CELE_F42F12.4 – 1,2-dihydroxy-3-keto-5-methylthiopentene dioxygenase in Caenorhabditis elegans [Q20340]

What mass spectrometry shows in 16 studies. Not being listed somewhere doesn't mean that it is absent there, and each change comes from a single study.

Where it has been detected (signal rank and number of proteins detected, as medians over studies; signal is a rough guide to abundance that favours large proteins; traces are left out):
whole organism [#2300 of 4500 (5 studies, 1300 to 3400)]
whole body [#2600 of 5100 (4 studies, 1300 to 2900)]
whole animal [#2700 of 5200 (2 studies, 2500 to 2800)]
young adult [#3000 of 4900 (1 study)]

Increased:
adult day 5 vs adult day 1, in single whole adult Caenorhabditis elegans worms: 1.6-fold (n=11)
L3 larvae (exiting dauer) vs dauer larvae, in whole daf-2(e1370) mutant Caenorhabditis elegans larvae: quantified only in L3 larva (n=3)

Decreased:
UV-B (60 mJ/cm2, 6 h) vs mock treatment, in whole L1 larvae of Caenorhabditis elegans (wild type N2): 2-fold (n=5)
UV-B (60 mJ/cm2, 6 h) vs mock treatment, in whole L1 larvae of Caenorhabditis elegans lin-52(n771) mutants: 1.7-fold (n=5)
ufd-3 mutant vs wild type, in whole Caenorhabditis elegans worms: 1.6-fold (n=3)
200 µg/mL silica nanoparticles vs water mock control, in whole 4-day-old adult Caenorhabditis elegans EG1285 unc-47p::GFP GABAergic reporter worms: 2.8-fold (n=6)

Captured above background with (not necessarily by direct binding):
Hsp16.2 pull-down vs pre-immune serum control, at 37 °C, in antiserum co-immunoprecipitations from lysate of mixed-stage Caenorhabditis elegans worms: 3.3-fold (n=3)